# NLRP10 NACHT, LRR and PYD domains-containing protein 10, Homo sapiens

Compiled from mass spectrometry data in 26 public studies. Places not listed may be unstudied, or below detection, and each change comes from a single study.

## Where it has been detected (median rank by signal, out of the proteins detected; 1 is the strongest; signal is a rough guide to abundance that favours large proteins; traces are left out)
• organotypic epidermis [no. 1400 of 6700 (1 study)]
• epidermis [no. 680 of 1400 (2 studies, 670 to 700)]
• stratum corneum [no. 1200 of 3500 (1 study)]
• skin organoid epidermis [no. 2400 of 7100 (1 study)]
• OVCAR-8 cells [no. 2300 of 6000 (1 study)]
• bronchial epithelial cells (Homo sapiens with Severe acute respiratory syndrome-related coronavirus) [no. 2600 of 5400 (1 study)]
• Caco-2 cells (Homo sapiens with Severe acute respiratory syndrome coronavirus 2) [no. 2400 of 4500 (1 study)]
• Caco-2 cells [no. 2500 of 4500 (1 study)]
• bronchial epithelial cells [no. 2800 of 5500 (1 study)]
• SCC61 cells [no. 2300 of 3300 (1 study)]
• bronchial epithelial cells (Homo sapiens with Severe acute respiratory syndrome coronavirus 2) [no. 2900 of 5400 (1 study)]
• osteoblasts [no. 3400 of 7100 (1 study)]
• meibomian gland carcinoma cells [no. 2600 of 3800 (1 study)]
• 1BR3-hTERT cells [no. 3900 of 7400 (1 study)]
• bone marrow mesenchymal stem cells [no. 3900 of 7100 (1 study)]
• TIG-3 cells [no. 3900 of 6700 (1 study)]
• mesangial cells [no. 4500 of 6800 (1 study)]
• A549-ACE2 cells (Homo sapiens with Severe acute respiratory syndrome coronavirus 2) [no. 4400 of 6300 (1 study)]
• head and neck squamous cell carcinoma tumor [no. 6400 of 9200 (1 study)]

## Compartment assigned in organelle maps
• cytosol [SGBS preadipocytes]

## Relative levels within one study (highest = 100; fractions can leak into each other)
• HCC1937 cells 100, BT-549 cells 43, HCC1187 cells 39, HCC70 cells 28, down to LCC2 cells 22

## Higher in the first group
• primary normal human bronchial epithelial cells (NHBE) grown in culture | DZNep vs vehicle, SARS-CoV infected | 1.7× (n=6)
• primary normal human bronchial epithelial cells (NHBE) grown in culture | DZNep vs vehicle, SARS-CoV-2 infected | 2.1× (n=6)
• human IMR90 lung fibroblasts | replicative senescence vs proliferative cells | 1.5× (n=4)
• human IMR90 lung fibroblasts | replicative senescence vs proliferative | 1.5× (n=4)
• human primary myoblasts from quadriceps muscle | Zika virus Pf13 (48 h) vs mock-infected | quantified only in Pf13 48 h (n=3)
• bioprinted 3D vascularized placenta barrier tissue models made from primary human trophoblasts and stroma cells | late-stage vs early-stage model | 11× (n=3)
• human RPE1 cells arrested in G1 with palbociclib | palbociclib alone (enlarged) vs palbociclib plus Torin1 for 6 days | 1.3× (n=3)

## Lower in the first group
• cultured human cells (FamC set) | Torin plus ATR inhibitor vs Torin alone | 1.3× (n=4)
• human gingival fibroblasts cultured in vitro | HSV-1 infection 36 h vs 0 h | 1.9× (n=3)
• human gingival fibroblasts cultured in vitro | HSV-1 infection 48 h vs 0 h | 1.7× (n=3)
• human gingival fibroblasts cultured in vitro | HSV-1 infection 72 h vs 0 h | 2.4× (n=3)
• proliferative early-passage human IMR90 lung fibroblasts | serum starvation (0.01% FBS, 1 day) vs complete medium | 2.1× (n=3)
• human induced pluripotent stem cells 201B7 vs human dermal fibroblasts HDF1388 in culture | iPSC 201B7 vs parental dermal fibroblasts | quantified only in Fibroblasts (n=3)
• immortalized human KM155C25 skeletal muscle satellite cells | differentiation day 1 (24 h) vs proliferating myoblasts (day -1) | 1.5× (n=3)
• immortalized human KM155C25 skeletal muscle satellite cells | differentiation day 2 (48 h) vs proliferating myoblasts (day -1) | 1.5× (n=3)
• immortalized human KM155C25 skeletal muscle satellite cells | differentiation day 3 (72 h) vs proliferating myoblasts (day -1) | 1.6× (n=3)
• immortalized human KM155C25 skeletal muscle satellite cells | differentiation day 4 (96 h) vs proliferating myoblasts (day -1) | 1.7× (n=3)